== SSR1 Translocon-associated protein subunit alpha, Bos taurus ==

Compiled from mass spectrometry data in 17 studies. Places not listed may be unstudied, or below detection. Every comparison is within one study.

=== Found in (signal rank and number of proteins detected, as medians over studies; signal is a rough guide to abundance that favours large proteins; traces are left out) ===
cumulus cells — #210 of 2100 (1 study)
soft palate epithelial cells (Bos taurus with Foot-and-mouth disease virus) — #290 of 2400 (1 study)
testis — #830 of 4400 (1 study)
peripheral blood lymphocytes — #560 of 1900 (1 study)
granulosa cells — #960 of 4100 (1 study)
MDBK cells (Bos taurus with Caprine alphaherpesvirus 1) — #930 of 3100 (1 study)
corpus luteum — #750 of 1700 (1 study)
endometrial epithelial cells — #770 of 1700 (1 study)
MDBK cells — #1100 of 3100 (1 study)
blastocyst — #900 of 2200 (2 studies, 830 to 970)
myoblasts — #1400 of 4800 (1 study)
anterior pituitary — #1400 of 3800 (1 study)
rumen epithelium — #1700 of 3000 (1 study)
kidney — #2400 of 5200 (1 study)

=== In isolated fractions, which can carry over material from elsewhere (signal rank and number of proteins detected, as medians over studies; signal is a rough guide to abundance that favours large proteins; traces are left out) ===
rod outer segments, membranes — #860 of 2900 (1 study)
heart, mitochondria — #1000 of 3500 (1 study)

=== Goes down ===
estrous cycle day 8-12 vs day 5-7, in corpus luteum of German Fleckvieh dairy cows: 2.4-fold (n=8)

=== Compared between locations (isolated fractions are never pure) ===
ovarian cortex vs ovarian medulla, in Bos taurus decellularized extracellular matrix: 2-fold higher (n=10)